# Zea mays UBF9, Ubiquitin-ribosomal protein eS31 fusion protein

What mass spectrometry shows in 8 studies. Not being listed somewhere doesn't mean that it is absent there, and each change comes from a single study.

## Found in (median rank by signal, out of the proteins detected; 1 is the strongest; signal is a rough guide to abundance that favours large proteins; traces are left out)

* root | no. 44 of 1000 (4 studies, 16 to 340)
* root (Zea mays with Herbaspirillum seropedicae) | no. 79 of 1000 (1 study)
* leaf | no. 150 of 1400 (2 studies)
* leaf (Zea mays with Bipolaris maydis) | no. 140 of 680 (1 study)
* embryo | no. 1000 of 1700 (1 study)

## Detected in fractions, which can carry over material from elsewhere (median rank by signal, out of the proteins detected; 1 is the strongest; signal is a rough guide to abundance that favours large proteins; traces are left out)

* root, soluble fraction | no. 59 of 1100 (1 study)

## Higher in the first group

* PEG osmotic stress vs control in tolerant line — leaves of popcorn maize seedlings of the osmotic-tolerant inbred line 1824-2 — 1.6-fold (n=3)